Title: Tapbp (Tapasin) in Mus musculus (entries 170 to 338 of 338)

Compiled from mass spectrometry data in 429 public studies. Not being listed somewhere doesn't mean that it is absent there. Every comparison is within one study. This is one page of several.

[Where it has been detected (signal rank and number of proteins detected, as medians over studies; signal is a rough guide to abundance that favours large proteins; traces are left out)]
- mast cells  rank 3100 of 6600 (1 study)
- glomerulus  rank 2800 of 5100 (4 studies, 1200 to 3500)
- muscle  rank 2300 of 3500 (1 study)
- cardiomyocytes  rank 3000 of 5800 (2 studies, 2500 to 3400)
- large intestine  rank 3400 of 7300 (1 study)
- NSC-34 cells  rank 3200 of 6300 (1 study)
- quadriceps muscle  rank 2800 of 4700 (2 studies, 2000 to 3500)
- lung fibroblasts  rank 3400 of 7100 (1 study)
- sciatic nerve  rank 3400 of 7000 (3 studies, 2700 to 4200)
- blood progenitor cells  rank 3700 of 8300 (1 study)
- small cell lung cancer cells  rank 3200 of 5700 (1 study)
- heart  rank 2800 of 4500 (9 studies, middle half 2200 to 3000)
- left ventricle  rank 3100 of 4900 (4 studies, 2500 to 3400)
- stomach  rank 3800 of 7700 (3 studies, 1500 to 4300)
- spermatogonia  rank 3000 of 4600 (1 study)
- pancreas  rank 3900 of 7400 (2 studies, 3700 to 4100)
- prefrontal cortex  rank 3600 of 6200 (1 study)
- LLC cells  rank 3400 of 5500 (1 study)
- diaphragm  rank 3600 of 6100 (1 study)
- NIH-3T3 cells  rank 3600 of 5700 (3 studies, 2300 to 3900)
- brain  rank 4300 of 8100 (4 studies, 740 to 5700)
- pancreatic cancer organoids  rank 3400 of 5100 (1 study)
- right ventricle  rank 3400 of 4900 (3 studies, 2500 to 3500)
- gastruloids  rank 3700 of 5500 (1 study)
- retina  rank 3800 of 5900 (2 studies, 2700 to 5000)
- testis  rank 4800 of 8900 (2 studies, 2400 to 7200)
- cortex  rank 4200 of 6700 (1 study)
- kidney tubules  rank 4200 of 6600 (1 study)
- mammary xenograft tumor (Homo sapiens with Mus musculus)  rank 5400 of 8100 (1 study)

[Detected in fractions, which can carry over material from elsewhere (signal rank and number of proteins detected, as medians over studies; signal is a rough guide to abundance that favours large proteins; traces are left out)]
- brain endothelial cells, extracellular vesicles  rank 73 of 4900 (1 study)
- bone marrow, membranes  rank 160 of 8500 (1 study)
- splenic dendritic cells, intracellular compartment  rank 98 of 1500 (1 study)
- GT1-7 cells, light organelle pellet  rank 170 of 3500 (1 study)
- spleen, integral membranes  rank 150 of 2200 (1 study)
- GT1-7 cells, mitochondria  rank 250 of 3400 (1 study)
- bone marrow-derived dendritic cells, phagosomes  rank 230 of 2300 (1 study)
- splenic dendritic cells, plasma membrane  rank 180 of 1400 (1 study)
- adipocytes, extracellular vesicles  rank 230 of 1800 (1 study)
- intestine, integral membranes  rank 260 of 1900 (1 study)
- J774 macrophages, light membranes  rank 390 of 3100 (1 study)
- lung, integral membranes  rank 340 of 2200 (1 study)
- T-cell blasts, exosomes  rank 550 of 3100 (1 study)
- brown adipocytes, mitochondria  rank 630 of 3200 (1 study)
- brain microvessels, microvascular fragments  rank 1100 of 9100 (1 study)
- induced regulatory T cells, cell surface  rank 560 of 2400 (1 study)
- lung, extracellular vesicles  rank 610 of 2600 (1 study)
- lung, nuclear extract  rank 1000 of 7400 (1 study)
- mesothelial cells, membranes  rank 980 of 6000 (1 study)
- T-cell blasts, T-cell immunological synaptosomes  rank 760 of 3300 (1 study)
- bone marrow-derived macrophages, phagosomes  rank 620 of 2100 (1 study)
- RAW264.7 cells, phagosomes  rank 760 of 2800 (1 study)
- gonadal white adipocytes, culture medium  rank 1500 of 6900 (1 study)
- liver, nuclear extract  rank 1600 of 6500 (1 study)
- liver, cytoplasm  rank 1800 of 6600 (1 study)

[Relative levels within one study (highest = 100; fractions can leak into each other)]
- glomerular endothelial cells 100, podocytes 55, mesangial cells 42
- spleen 100, lung 70, thymus 25
- cultured microglia 100, BV-2 cells 47, microglia 25
- liver 100, kidney 48, brain 27
- small intestine 100, spleen 76, bone marrow 67, lung 48, down to heart 9
- fractions of 4T1 cells: 2800 g pellet 100, blebbisomes 76, motile vesicles 67, large extracellular vesicles 39, down to small extracellular vesicles 6

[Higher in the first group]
- Lactobacillus reuteri lysate vs untreated, day 8 of differentiation, in 3T3-L1 adipocytes differentiated in culture: 2.2× (n=4)
- Myc knockout vs control, in splenic follicular B cells from mice, sorted and activated in culture with anti-IgM and IL-4 for 24 h: 1.5× (n=3)
- obese vs lean mice, ultracentrifugation-isolated AdEVs, in adipocyte-derived extracellular vesicles from epididymal white adipose tissue of male C57BL/6J mice, isolated by ultracentrifugation: 2.6× (n=4)
- obese vs lean mice, SEC-isolated AdEVs, in adipocyte-derived extracellular vesicles from epididymal white adipose tissue of male C57BL/6J mice, isolated by size-exclusion chromatography: 1.7× (n=4)
- quizartinib (24 h) vs untreated, in mouse Ba/F3 cells expressing FLT3-ITD with the insertion in the juxtamembrane domain: 1.7× (n=4)
- LPS (24 h) vs untreated, wild type, in bone marrow-derived macrophages from mice: 2.2× (n=3)
- LPS (48 h) vs untreated, wild type, in bone marrow-derived macrophages from mice: 2.2× (n=3)
- LPS (10 ng/ml, 24 h) vs untreated, in bone marrow-derived macrophages differentiated in vitro with M-CSF from C57BL/6J mice: 2.3× (n=4)
- Zbed6 knockout vs wild type, in C2C12 mouse myoblast cells: 2.1×
- 24 h starvation vs untreated, in cultured Kras-driven mouse cancer cells (PMXS vector control line): 1.4× (n=3)
- wild-type C. rodentium-attached cells (6 dpi) vs uninfected, in EpCAM+ colonic epithelial cells sorted from distal colon of C57BL/6 mice: 1.4× (n=3)
- lysolecithin lesion at 14 dpi vs no injection, in corpus callosum of mice: quantified only in 14 dpi (n=5)
- treated vs untreated, in distal colon of mice: 2.8× (n=8)
- CYLD-deficient vs wild-type, day 3 of reprogramming, in mouse embryonic fibroblasts and early iPSC colonies during reprogramming with Yamanaka factors: 5.7× (n=3)
- CYLD-deficient vs wild-type, day 4 of reprogramming, in mouse embryonic fibroblasts and early iPSC colonies during reprogramming with Yamanaka factors: 2.3× (n=3)
- Clpp knockout vs control, both with non-targeting siRNA, in immortalized mouse embryonic fibroblasts: 1.7× (n=3)
- Rbm20 P635L knock-in vs wild type, in NP-40 soluble fraction of left ventricles of 14-17 week old mice: 1.6× (n=6)
- LPS (24 h) vs untreated, in wild type cells, in immortalized adult-derived mouse microglial (IMG) cells: 2.7× (n=3)
- LPS (24 h) vs untreated, in Kdm5b knockout cells, in immortalized adult-derived mouse microglial (IMG) cells: 2× (n=3)
- Pam3CSK4 (100 ng/mL, 6 h) vs untreated, in immortalized bone-marrow-derived macrophages from mice: 3.1× (n=3)
- extracellular Kdo2-lipid A (1 ng/mL, 24 h) vs untreated, in immortalized bone-marrow-derived macrophages from mice: 3.3× (n=3)
- transfected Kdo2-lipid A (1 ng/mL, 24 h) vs untreated, in immortalized bone-marrow-derived macrophages from mice: 3.2× (n=3)
- Pam3CSK4 priming then transfected Kdo2-lipid A vs untreated, in immortalized bone-marrow-derived macrophages from mice: 4.5× (n=3)
- Pam3CSK4 priming then transfected lipid IVa vs untreated, in immortalized bone-marrow-derived macrophages from mice: 3.9× (n=3)
- wild-type Citrobacter rodentium infection vs uninfected, in intestinal epithelial cells isolated from the colon of mice: 2× (n=2)
- infection with Citrobacter rodentium lacking Map and EspF vs uninfected, in intestinal epithelial cells isolated from the colon of mice: 1.8× (n=2)
- Mycobacterium tuberculosis infection (MOI 5, 24 h) vs uninfected, in J774.2 mouse macrophage cells: 1.6× (n=3)
- 4 weeks vs 1 week of age, in kidney of C57BL/6J mice: 2.5× (n=10)
- Pkd1nl/nl vs wild type, in extracted fraction of kidneys from mice: 6.7× (n=4)
- liver-specific Uox knockout vs control, in kidney of mice with hepatocyte-specific Uox deletion and control mice: 2.2× (n=6)
- DEN-induced tumor vs nontumor tissue of DEN-treated mice, in mitochondria isolated from liver of adult C3H/HeJ mice: 1.6× (n=9)
- CDAHFD vs regular chow, in liver of mice: 1.6× (n=6)
- CGI-58 ASO vs control ASO, both on CDAHFD, in liver of mice fed a choline-deficient, L-amino acid-defined, high-fat diet: 1.7× (n=6)
- HPRT1 DsiRNA lipid nanoparticles vs no lipid nanoparticles, wild type, in liver of mice: 3× (n=3)
- HPRT1 DsiRNA lipid nanoparticles vs no lipid nanoparticles, LDLR knockout, in liver of mice: 2.7× (n=3)
- high-fat diet vs normal chow diet, in liver of adult male C57BL/6J mice: 2.3× (n=2)
- advanced NASH (fibrotic) vs normal, in liver of mice: 1.5× (n=8)
- high-fat diet with ethanol in drinking water vs untreated, in peptidisc membrane protein library from liver of mice: 3.2× (n=3)
- high-fat diet vs regular chow diet, 3 months, in liver of Ldlr-deficient mice: 1.9× (n=6)
- high-fat diet vs regular chow diet, 6 months, in liver of Ldlr-deficient mice: 1.7× (n=6)
- hepatocyte-specific Atg7 knockout vs control, in cytoplasmic fraction of livers from 3-month-old C57BL/6 mice: 6.4×
- hepatocyte Atg7 knockout with p62 S351A vs control, in cytoplasmic fraction of livers from 3-month-old C57BL/6 mice: 4.4×
- hepatocyte Atg7 knockout with p62 T352A vs control, in cytoplasmic fraction of livers from 3-month-old C57BL/6 mice: 5×
- C26 tumour-bearing cachexia vs PBS control, both vehicle-treated, in liver of adult male CD2F1 mice: 1.6× (n=4)
- 450 mOsm/l medium vs 350 mOsm/l control, both at 37 °C, in quiescent primary lung fibroblasts from mice, grown to confluence in culture: 1.4× (n=2)
- Neisseria OMVs (50 µg/mL, 24 h) vs PBS, in mouse macrophages in culture: 2.9× (n=3)
- LPS (100 ng/ml, 24 h) vs untrained, in macrophages differentiated in culture from mouse Hoxb8 progenitors with M-CSF: 4.6× (n=4)
- poly(I:C) (10 µg/ml, 24 h) vs untrained, in macrophages differentiated in culture from mouse Hoxb8 progenitors with M-CSF: 5.2× (n=4)
- IL-4 and IL-33 vs untreated, in cultured primary mouse mast cells: 1.6× (n=4)
- IgE, IL-4 and IL-33 vs untreated, in cultured primary mouse mast cells: 2.3× (n=4)
- osmotic stress (sucrose 450 mosm/L, 24 h) vs control medium, both mock transfected, in mouse embryonic fibroblast (MEF) cells: 6× (n=5)
- osmotic stress (sucrose 450 mosm/L, 24 h) vs control medium, both Bpgm knockdown, in mouse embryonic fibroblast (MEF) cells: 2.9× (n=5)
- APP NL-G-F knock-in vs wild type, 12 months old, in CD11b-positive microglia isolated from cerebrum of mice: 2× (n=3)
- human P301L tau AAV vs control AAV, without prior alcohol, in FACS-sorted microglia from brains of adult C57BL/6 mice: 2.4× (n=15)
- RNF185 shRNA knockdown vs empty pLKO vector control, in mouse prostate cancer MPC3 cells: 2.5× (n=3)
- valinomycin with oleic acid vs valinomycin alone, in mouse NIH-3T3 fibroblasts: quantified only in Valinomycin + oleic acid (n=3)
- cerulein-induced acute pancreatitis vs sham, in pancreas of mice: 2.8× (n=6)
- beta-cell Vps41 knockout vs floxed control, in pancreatic islets of female mice: 1.7× (n=3)
- treated vs untreated, in proximal colon of mice: 1.7× (n=8)
- IFN-γ and LPS (24 h) vs untreated, in mouse RAW264.7 macrophage cell line: 3.2× (n=3, technical repeats)
- IFN-γ activation vs resting, in phagosomes isolated from RAW264.7 mouse macrophages: 2.8× (n=3)
- LPS vs untreated, in ROSA control knockout cells, in RAW264.7-Dox-Cas9 mouse macrophage cells with Cas9 induced by doxycycline: 2.1× (n=3)
- high-fat diet, L-NAME and chronic hypoxia vs standard chow diet, in right ventricle of adult mice: 1.7× (n=4)
- 14-week-old vs 4-week-old females, in sciatic nerve of C57BL/6J mice: 1.5× (n=3)
- zygotene vs leptotene spermatocytes, in sorted male germ cells from mouse testis: quantified only in Zygotene (n=3)
- 4 weeks vs 1 week of age, in spleen of C57BL/6J mice: 3.7× (n=10)
- NHWD870 (4 mg/kg, 3 weeks) vs untreated, in testis of six-week-old male C57 mice: 1.6× (n=3)

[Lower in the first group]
- activated vs naive, in primary B cells from mouse lymph nodes: 1.5× (n=3)
- anti-IgM (40 h) vs naive, in B cells purified from lymph nodes of adult C57BL/6 mice: 1.9× (n=3)
- 12 weeks high-fat diet vs chow diet, in wild type, in brown adipose tissue of mice: 1.7× (n=4)
- sorafenib vs DMSO, in C2C12 mouse myotubes: 1.7× (n=3)
- 48 h vs 0 h, in mouse embryonic stem cell-derived gastruloids: 2.8× (n=3)
- 96 h vs 0 h, in mouse embryonic stem cell-derived gastruloids: quantified only in 0 h (n=3)
- 120 h vs 0 h, in mouse embryonic stem cell-derived gastruloids: quantified only in 0 h (n=3)
- medium from Atg7 knockout adipocytes vs medium from wild type adipocytes, both on high-fat diet, in medium conditioned for 24 h by gonadal white adipose tissue adipocytes from high-fat-diet-fed mice: 1.6× (n=4)
- Kdm5b knockout pool vs wild type, both with LPS for 24 h, in immortalized adult-derived mouse microglial (IMG) cells: 1.6× (n=3)
- high-fat diet-induced obesity vs chow-fed control, in inguinal white adipose tissue of adult male C57BL/6J mice: 1.8× (n=5)
- low arginine vs normal arginine medium, both with DMSO, in mouse MBEC4 brain microvascular endothelial cells: 2.9× (n=3)
- low arginine vs normal arginine medium, both with GCN2iB, in mouse MBEC4 brain microvascular endothelial cells: 2.4× (n=3)
- 24 h activation with anti-CD3/CD28 vs resting, young mice, in naive CD4+ T cells purified from spleens of mice: 2.2× (n=3)
- retinoic acid (36 h) vs untreated, in in vitro cultured undifferentiated spermatogonia from mouse testis: 1.3× (n=3)
- activated (CD11a-positive) vs control (CD11a-negative) CD4+ T cells, in wild-type mice, in flow-sorted splenic CD4+ T cells from Plasmodium chabaudi-infected mice at day 6 of infection: 1.6× (n=3)
- cold (5 °C) vs thermoneutral (30 °C), 3 weeks, in subcutaneous white adipose tissue of male C57BL/6J mice: 2× (n=5)

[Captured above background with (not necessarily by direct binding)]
- TurboID-expressing cells vs untransduced cells, both with biotin and PBS, in streptavidin pull-downs of biotinylated proteins from BV-2 mouse microglia expressing TurboID alone vs streptavidin pull-downs of biotinylated proteins from untransduced BV-2 mouse microglia: quantified only in TurboID PBS (n=3)
- CD5-OST pull-down vs wild-type control pull-down, not stimulated, in Strep-Tactin pull-downs from short-term expanded primary CD4+ T cells of mice: 2.6× (n=3)
- CD5-OST pull-down vs wild-type control pull-down, anti-CD3 and anti-CD4 stimulation for 300 s, in Strep-Tactin pull-downs from short-term expanded primary CD4+ T cells of mice: 2.2× (n=3)
- CD2-OST pull-down vs untagged wild-type control, non-stimulated, in Strep-Tactin pull-downs from primary CD4+ T cells of mice: 2.8× (n=3)
- CD3ζ-OST pull-down vs untagged control, both stimulated with N4 for 30 s, in Strep-Tactin pull-downs from short-term expanded OT-I CD8+ T cells of mice: 2.2× (n=3)
- RACK2 pull-down vs beads without RACK2, in pull-downs with avidin beads from mouse liver lysate: 3.4× (n=2)
- biotin added vs no biotin, after yeast cell uptake, in streptavidin pull-downs from mouse MuTuDC dendritic cells expressing TurboID-IRAP: 7.2× (n=4)

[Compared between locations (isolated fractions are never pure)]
- MoVes vs small EVs, in extracellular vesicles from mouse 4T1 breast cancer cells: 13× higher (n=3)
- brain capillary fraction vs whole brain lysate, in Mus musculus: 4.4× higher (n=4)
- isolated brain endothelial cells vs full brain tissue, in Mus musculus: 2.6× higher (n=4)
- FnBPA5-positive vs FnBPA5-negative regions, in Salmonella-infected cecal mucosa of adult C57BL/6 mice, laser-capture microdissected, day 3 after infection: 1.9× higher (n=4)
- dorsal spinal cord vs dorsal root ganglia, in Mus musculus: 8× lower (n=6)
- villi vs crypts, both pair-fed, in Mus musculus: 1.8× higher (n=7)
- kidney vs brain, in Mus musculus: 1.8× higher (n=2)
- kidney vs liver, ZT4, in Mus musculus nuclear extract: 3.1× lower (n=3)
- kidney vs liver, ZT7, in Mus musculus nuclear extract: 2.9× lower (n=3)
- abscess vs cortex, 4 days post infection, in Mus musculus: 3.2× higher (n=3)
- liver vs brain, in Mus musculus: 3.7× higher (n=2)
- lung vs kidney, in Mus musculus: quantified only in lung (n=3)
- lung vs liver, in Mus musculus membranes: 3.5× higher (n=3)
- lung vs liver, ZT7, in Mus musculus nuclear extract: 2.3× higher (n=3)
- mesangial cells vs endothelial cells, in Mus musculus: 2× lower (n=5)
- tendon vs central muscle, in soleus muscle of mice, dissected into parts: 13× higher (n=4)
- tendon vs muscle-tendon junction, in soleus muscle of mice, dissected into parts: 4.4× higher (n=4)
- thymus vs spleen, in Mus musculus: 4.5× lower (n=3)

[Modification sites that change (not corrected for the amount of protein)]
- S454 phosphorylation (Q9R233): HBSS starvation (1 h) vs fed DMEM, in ULK1-re-expressing cells, in ULK1/ULK2 double knockout mouse embryonic fibroblasts: 2.1× lower (n=5)